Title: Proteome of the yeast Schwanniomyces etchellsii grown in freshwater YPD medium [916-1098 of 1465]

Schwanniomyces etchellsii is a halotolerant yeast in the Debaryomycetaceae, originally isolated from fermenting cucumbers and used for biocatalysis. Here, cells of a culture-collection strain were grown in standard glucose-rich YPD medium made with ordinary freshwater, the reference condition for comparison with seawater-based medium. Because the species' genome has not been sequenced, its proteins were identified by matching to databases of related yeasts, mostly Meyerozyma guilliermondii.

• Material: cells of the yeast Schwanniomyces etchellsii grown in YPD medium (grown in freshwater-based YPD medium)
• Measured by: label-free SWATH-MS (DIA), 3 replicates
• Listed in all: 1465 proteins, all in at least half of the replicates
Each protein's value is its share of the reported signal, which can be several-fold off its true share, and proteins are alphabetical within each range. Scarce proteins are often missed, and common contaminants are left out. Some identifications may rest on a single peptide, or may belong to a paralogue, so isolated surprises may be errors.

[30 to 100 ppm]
• DNA-directed RNA polymerase subunit beta (A9F13_01g05313) [A0A202GEC8] from Clavispora lusitaniae
• 3-hydroxyanthranilate 3,4-dioxygenase (BNA1) [A0A448YJZ1] from Brettanomyces naardenensis
• ATP-dependent RNA helicase DBP5 (BON22_2851) [A0A061B040] from Cyberlindnera fabianii
• DEKNAAC104646 (BRENAR_LOCUS4280) [A0A448YRM8] from Brettanomyces naardenensis
• Geranylgeranyltransferase component A (CAJCM15448_51180) [A0A510PBX2] from Candida auris
• Phosphoglycerate kinase (CANTEDRAFT_114240) [G3B3K7] from Candida tenuis
• 60S ribosomal protein L4-B (CAWG_00043) [C4YFR7] from Candida albicans
• Protein transport protein SEC13 (CAWG_02676) [C4YQB9] from Candida albicans
• Histone H2A (CLUG_00615) [C4XXE2] from Clavispora lusitaniae
• ATP synthase subunit beta (CORT_0E02270) [H8X7M9] from Candida orthopsilosis
• Adenylosuccinate synthetase (CPAR2_803640) [G8BCE9] from Candida parapsilosis
• ATP-dependent RNA helicase DDX19B (CTRG_02367) [C5MA55] from Candida tropicalis
• Protein transport protein SEC24 (CTRG_03226) [C5MAY4] from Candida tropicalis
• 40S ribosomal protein S26 (DEHA2B04686g) [Q6BXA3] from Debaryomyces hansenii
• DEHA2C11000p (DEHA2C11000g) [Q6BUF8] from Debaryomyces hansenii
• ATP synthase subunit alpha (Ecym_7121) [G8JVV6] from Eremothecium cymbalariae
• Enolase I (ENO1) [A3LQD6] from Scheffersomyces stipitis
• Enolase 1 (ENO1) [F2QXG9] from Komagataella phaffii
• Ribosome biogenesis protein ERB1 (ERB1) [A7TT05] from Vanderwaltozyma polyspora
• ADP/ATP translocase (GNLVRS02_ARAD1B19668g) [A0A060TC28] from Blastobotrys adeninivorans
• Inosine triphosphate pyrophosphatase (HAM1) [A5DHB8]
• DNA-directed RNA polymerase subunit beta (I7ARD0)
• DNA-directed RNA polymerase subunit (I7B946)
• DNA replication licensing factor MCM7 (MCM7) [A5DFR1]
• Large subunit ribosomal protein L7e (MPUL0F05520) [A0A4P6XTM3] from Metschnikowia aff.
• Thioredoxin reductase (NCAS0F03200) [G0VH32] from Naumovozyma castellii
• NTF2 domain-containing protein (NDAI0A08320) [G0W597] from Naumovozyma dairenensis
• ADP-ribosylation factor (PGUG_00092) [A5D9Y7]
• Aminotran_1_2 domain-containing protein (PGUG_00098) [A5D9Z3]
• Ribonucloprotein (PGUG_00249) [A5DAE4]
• L51_S25_CI-B8 domain-containing protein (PGUG_00254) [A5DAE9]
• Protein SUR7 (PGUG_00263) [A5DAF8]
• Domain of unknown function at the cortex 1 domain-containing protein (PGUG_00293) [A5DAI8]
• Clat_adaptor_s domain-containing protein (PGUG_00296) [A5DAJ1]
• 37S ribosomal protein S16, mitochondrial (PGUG_00377) [A5DAS2]
• Flavin_Reduct domain-containing protein (PGUG_00440) [A5DAY5]
• Phosphatase (PGUG_00448) [A5DAZ3]
• Protein kinase domain-containing protein (PGUG_00449) [A5DAZ4]
• RIBOSOMAL_L9 domain-containing protein (PGUG_00459) [A5DB04]
• Uncharacterized protein (PGUG_00505) [A5DB50]
• WD_REPEATS_REGION domain-containing protein (PGUG_00512) [A5DB57]
• dUTPase domain-containing protein (PGUG_00550) [A5DB95]
• Uncharacterized protein (PGUG_00660) [A5DBK5]
• Acetolactate synthase (PGUG_00676) [A5DBM1]
• Methyltransferase type 11 domain-containing protein (PGUG_00681) [A5DBM6]
• Acyl carrier protein (PGUG_00711) [A5DBQ6]
• Actin-related protein 2 (PGUG_00779) [A5DBX4]
• Mitochondrial thiamine pyrophosphate carrier 1 (PGUG_00817) [A5DC12]
• DNA polymerase (PGUG_00860) [A5DC55]
• Uncharacterized protein (PGUG_00904) [A5DC99]
• ABC transporter domain-containing protein (PGUG_00917) [A5DCB2]
• Calcium-transporting ATPase (PGUG_00945) [A5DCE0]
• Peptide N-acetyl-beta-D-glucosaminyl asparaginase amidase A N-terminal domain-containing protein (PGUG_01011) [A5DCK6]
• Imidazoleglycerol-phosphate dehydratase (PGUG_01023) [A5DCL8]
• Transcription elongation factor (PGUG_01036) [A5DCN1]
• Outer spore wall assembly protein SHE10 (PGUG_01081) [A5DCS6]
• Small ribosomal subunit protein bS18m (PGUG_01123) [A5DCW8]
• NAD(P)-binding protein (PGUG_01195) [A5DD40]
• V-type proton ATPase subunit (PGUG_01359) [A5DDK8]
• CAAX prenyl protease (PGUG_01385) [A5DDN4]
• S1-like domain-containing protein (PGUG_01401) [A5DDQ0]
• Ribosomal_S10 domain-containing protein (PGUG_01410) [A5DDQ9]
• M20_dimer domain-containing protein (PGUG_01417) [A5DDR6]
• Cytochrome b5 heme-binding domain-containing protein (PGUG_01447) [A5DDU6]
• NADH_4Fe-4S domain-containing protein (PGUG_01472) [A5DDX1]
• Uncharacterized protein (PGUG_01496) [A5DDZ5]
• Protein kinase domain-containing protein (PGUG_01515) [A5DE14]
• Dolichyl-diphosphooligosaccharide--protein glycosyltransferase subunit OST2 (PGUG_01523) [A5DE22]
• Autophagy-related protein (PGUG_01565) [A5DE64]
• Uncharacterized protein (PGUG_01684) [A5DEI3]
• AP-1 complex subunit gamma (PGUG_01726) [A5DEM5]
• zf-CHCC domain-containing protein (PGUG_01736) [A5DEN5]
• MICOS complex subunit (PGUG_01865) [A5DF14]
• Thioredoxin domain-containing protein (PGUG_01888) [A5DF37]
• Mitochondrial ATPase complex subunit ATP10 (PGUG_01952) [A5DFA1]
• GTP-binding protein rhb1 (PGUG_01991) [A5DFE0]
• Protein kinase domain-containing protein (PGUG_02011) [A5DFG0]
• C3H1-type domain-containing protein (PGUG_02031) [A5DFI0]
• Glutamate decarboxylase (PGUG_02042) [A5DFJ1]
• Hsp90 chaperone protein kinase-targeting subunit (PGUG_02062) [A5DFL1]
• Replication protein A subunit (PGUG_02074) [A5DFM3]
• Glucose-signaling factor 2 (PGUG_02100) [A5DFP9]
• Translation initiation factor eIF2B subunit delta (PGUG_02247) [A5DG46]
• Aldedh domain-containing protein (PGUG_02249) [A5DG48]
• Rab proteins geranylgeranyltransferase component A (PGUG_02250) [A5DG49]
• Nudix hydrolase domain-containing protein (PGUG_02261) [A5DG60]
• PAPS_reduct domain-containing protein (PGUG_02309) [A5DGA8]
• Mitochondrial import inner membrane translocase subunit TIM50 (PGUG_02315) [A5DGB4]
• Tyrosine--tRNA ligase (PGUG_02395) [A5DGJ4]
• Transcription initiation factor IIF subunit alpha (PGUG_02408) [A5DGK7]
• Abhydrolase_2 domain-containing protein (PGUG_02471) [A5DGS0]
• SGS-domain-containing protein (PGUG_02526) [A5DGX5]
• Thioredoxin domain-containing protein (PGUG_02608) [A5DH57]
• Protein kinase domain-containing protein (PGUG_02626) [A5DH75]
• Ubiquitin carboxyl-terminal hydrolase (PGUG_02732) [A5DHI1]
• 3,4-dihydroxy-2-butanone 4-phosphate synthase (PGUG_02742) [A5DHJ1]
• Tryptophan--tRNA ligase, cytoplasmic (PGUG_02743) [A5DHJ2]
• Aha1_N domain-containing protein (PGUG_02908) [A5DI07]
• Formyl_trans_N domain-containing protein (PGUG_02911) [A5DI10]
• 37S ribosomal protein, mitochondrial (PGUG_02933) [A5DI32]
• Iron transport multicopper oxidase FET3 (PGUG_02941) [A5DI40]
• LsmAD domain-containing protein (PGUG_03010) [A5DIA9]
• SMI1_KNR4 domain-containing protein (PGUG_03127) [A5DIM6]
• Actin-related protein 2/3 complex subunit 4 (PGUG_03239) [A5DIY8]
• 3-oxoacyl-[acyl-carrier-protein] reductase (PGUG_03250) [A5DIZ9]
• Nucleolar essential protein 1 (PGUG_03307) [A5DJ56]
• Calcium-binding protein NCS-1 (PGUG_03319) [A5DJ68]
• Small ribosomal subunit protein bS6m (PGUG_03355) [A5DJA4]
• Mitochondrial 15S rRNA processing factor CCM1 (PGUG_03372) [A5DJC1]
• Protein NRD1 (PGUG_03382) [A5DJD1]
• GHMP_kinases_N domain-containing protein (PGUG_03416) [A5DJG5]
• Tyrosine--tRNA ligase (PGUG_03540) [A5DJT9]
• Rab-GAP TBC domain-containing protein (PGUG_03550) [A5DJU9]
• Proteasome subunit beta (PGUG_03596) [A5DJZ5]
• Dolichyl-diphosphooligosaccharide--protein glycosyltransferase subunit 1 (PGUG_03599) [A5DJZ8]
• CAP1-binding-protein (PGUG_03607) [A5DK06]
• Pyruvate carboxyltransferase domain-containing protein (PGUG_03620) [A5DK19]
• chitin synthase (PGUG_03643) [A5DK42]
• 40S ribosomal protein S26 (PGUG_03700) [A5DK99]
• D-isomer specific 2-hydroxyacid dehydrogenase NAD-binding domain-containing protein (PGUG_03702) [A5DKA1]
• Peptide hydrolase (PGUG_03742) [A5DKE1]
• Large ribosomal subunit protein mL49 (PGUG_03775) [A5DKH4]
• CMP/dCMP-type deaminase domain-containing protein (PGUG_03797) [A5DKJ7]
• Cytochrome b5 heme-binding domain-containing protein (PGUG_03820) [A5DKL9]
• mRNA export factor MEX67 (PGUG_03821) [A5DKM0]
• KOW domain-containing protein (PGUG_03824) [A5DKM3]
• Iso_dh domain-containing protein (PGUG_03875) [A5DKS4]
• Large ribosomal subunit protein bL21m (PGUG_03901) [A5DKV0]
• Serine/threonine-protein phosphatase 2A 56 kDa regulatory subunit (PGUG_04000) [A5DL49]
• General negative regulator of transcription subunit 1 (PGUG_04019) [A5DL68]
• Sidoreflexin (PGUG_04039) [A5DL88]
• 60S acidic ribosomal protein P1-B (PGUG_04057) [A5DLA6]
• Nicotinate phosphoribosyltransferase (PGUG_04068) [A5DLB7]
• Histone acetyltransferase GCN5 (PGUG_04074) [A5DLC3]
• Rhodanese domain-containing protein (PGUG_04083) [A5DLD2]
• Mitochondrial thiamine pyrophosphate carrier 1 (PGUG_04102) [A5DLF1]
• FACT complex subunit (PGUG_04123) [A5DLH2]
• Inosine-5'-monophosphate dehydrogenase (PGUG_04215) [A5DLR4]
• Enoyl reductase (ER) domain-containing protein (PGUG_04220) [A5DLR9]
• Methyltransf_25 domain-containing protein (PGUG_04252) [A5DLV1]
• Protein RER1 (PGUG_04288) [A5DLY7]
• Succinate dehydrogenase [ubiquinone] cytochrome b small subunit (PGUG_04469) [A5DMG8]
• Uncharacterized protein (PGUG_04470) [A5DMG9]
• THUMP domain-containing protein (PGUG_04517) [A5DML6]
• XPGI domain-containing protein (PGUG_04570) [A5DMR9]
• Survival factor 1 (PGUG_04775) [A5DNC4]
• Cell division control protein 28 (PGUG_04785) [A5DND4]
• Rab-GAP TBC domain-containing protein (PGUG_04833) [A5DNI2]
• Ribosomal protein L22 (PGUG_04854) [A5DNK3]
• Epimerase domain-containing protein (PGUG_04892) [A5DNP1]
• Mitochondrial thiamine pyrophosphate carrier 1 (PGUG_04912) [A5DNR1]
• Uncharacterized protein (PGUG_04934) [A5DNT3]
• Uncharacterized protein (PGUG_04935) [A5DNT4]
• UBIQUITIN_CONJUGAT_2 domain-containing protein (PGUG_05009) [A5DP08]
• Mitogen-activated protein kinase (PGUG_05033) [A5DP32]
• AAA domain-containing protein (PGUG_05101) [A5DPA0]
• Uncharacterized protein (PGUG_05122) [A5DPC1]
• Flavodoxin-like domain-containing protein (PGUG_05135) [A5DPD4]
• Pribosyltran_N domain-containing protein (PGUG_05233) [A5DPN2]
• Fatty acid hydroxylase domain-containing protein (PGUG_05253) [A5DPQ2]
• Oxidoreductase (PGUG_05254) [A5DPQ3]
• 37S ribosomal protein S28, mitochondrial (PGUG_05297) [A5DPU6]
• Ribosomal_L18e/L15P domain-containing protein (PGUG_05351) [A5DQ00]
• Glycogen debranching enzyme (PGUG_05358) [A5DQ07]
• AAA domain-containing protein (PGUG_05399) [A5DQ48]
• N-acetyltransferase domain-containing protein (PGUG_05414) [A5DQ63]
• Cytochrome b5 heme-binding domain-containing protein (PGUG_05599) [A5DQP8]
• Isochorismatase domain-containing protein (PGUG_05623) [A5DQS2]
• Helicase ATP-binding domain-containing protein (PGUG_05712) [A5DR11]
• C2 domain-containing protein (PGUG_05739) [A5DR38]
• Oxidored_FMN domain-containing protein (PGUG_05758) [A5DR57]
• Small ribosomal subunit protein mS29 (PGUG_05770) [A5DR69]
• CP-type G domain-containing protein (PGUG_05784) [A5DR83]
• CN hydrolase domain-containing protein (PGUG_05805) [A5DRA4]
• OBG-type G domain-containing protein (PGUG_05886) [A5DRI5]
• 2-dehydropantolactone reductase (PGUG_05898) [A5DRJ7]
• KH type-2 domain-containing protein (PICST_82366) [A3LP59] from Scheffersomyces stipitis
• Piso0_001090 protein (Piso0_001090) [G8YSD0] from Pichia sorbitophila
• Eukaryotic translation initiation factor 3 subunit A (Piso0_001538) [G8YNF5] from Pichia sorbitophila
• Eukaryotic translation initiation factor 3 subunit B (PRT1) [B9WK31] from Candida dubliniensis
• 40S ribosomal protein S16 (RPS16) [A3LX39] from Scheffersomyces stipitis
• Heat shock protein S (SJAG_01186) [B6JZZ7] from Schizosaccharomyces japonicus
• Eukaryotic translation initiation factor 3 subunit I (TIF34) [M3J416] from Candida maltosa